## Heterogeneous nuclear ribonucleoprotein A1 (Hrb98DE), Drosophila melanogaster

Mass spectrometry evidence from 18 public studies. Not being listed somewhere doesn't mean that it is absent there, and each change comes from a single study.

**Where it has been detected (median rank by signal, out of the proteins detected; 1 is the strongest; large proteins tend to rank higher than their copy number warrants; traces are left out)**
testis  no. 120 of 5700 (1 study)
S2 cells (Drosophila melanogaster with Cricket paralysis virus)  no. 130 of 1400 (1 study)
S2 cells  no. 140 of 1400 (1 study)
S2R+ cells  no. 460 of 4200 (1 study)
head  no. 620 of 4600 (4 studies, 310 to 830)
larva  no. 890 of 5100 (2 studies, 620 to 1100)
prepupa  no. 1000 of 6900 (1 study)
flight muscle  no. 880 of 2200 (1 study)
embryo  no. 910 of 1600 (1 study)
whole body  no. 1700 of 4900 (2 studies, 1300 to 2000)
preblastoderm embryo extract  no. 1300 of 2500 (1 study)

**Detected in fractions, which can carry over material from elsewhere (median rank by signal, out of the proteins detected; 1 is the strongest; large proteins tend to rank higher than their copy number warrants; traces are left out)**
Kc167 cells, nucleus  no. 64 of 3600 (1 study)
L2-4 cells, chromatin  no. 130 of 3400 (1 study)
L2-4 cells, soluble nuclear extract  no. 210 of 3800 (1 study)
ovarian somatic cells, chromatin  no. 170 of 690 (1 study)
brain, mitochondria  no. 360 of 2000 (1 study)
L2-4 cells, final pellet  no. 490 of 3300 (1 study)
L2-4 cells, membranes  no. 700 of 3900 (1 study)
L2-4 cells, cytoplasm  no. 860 of 3300 (1 study)
S2 cells, lipid droplets  no. 1100 of 4100 (1 study)